Title: Trypanosoma cruzi Tc00.1047053511277.240 (V-type proton ATPase subunit C) [Q4E5H0]

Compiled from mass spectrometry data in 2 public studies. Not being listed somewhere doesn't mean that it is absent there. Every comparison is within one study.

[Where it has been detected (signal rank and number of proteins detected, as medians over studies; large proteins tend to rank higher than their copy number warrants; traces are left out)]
epimastigotes	rank 1200 of 7500 (1 study)
cultured cells	rank 840 of 3200 (1 study)
amastigotes	rank 1000 of 4700 (1 study)
trypomastigotes	rank 940 of 3400 (1 study)
cultured cells (Trypanosoma cruzi with Rattus norvegicus)	rank 1200 of 3100 (1 study)

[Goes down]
metacyclic trypomastigotes vs epimastigotes [Trypanosoma cruzi Sylvio X10 metacyclic trypomastigotes purified from culture vs Trypanosoma cruzi Sylvio X10 epimastigotes from axenic culture]: 1.6-fold (n=4)
amastigotes vs epimastigotes [Trypanosoma cruzi Sylvio X10 amastigotes purified from infected H9-C2 cardiomyocyte cultures vs Trypanosoma cruzi Sylvio X10 epimastigotes from axenic culture]: 1.6-fold (n=4)
cell-derived trypomastigotes vs epimastigotes [Trypanosoma cruzi Sylvio X10 cell culture-derived trypomastigotes from infected H9-C2 cardiomyocyte cultures vs Trypanosoma cruzi Sylvio X10 epimastigotes from axenic culture]: 2-fold (n=4)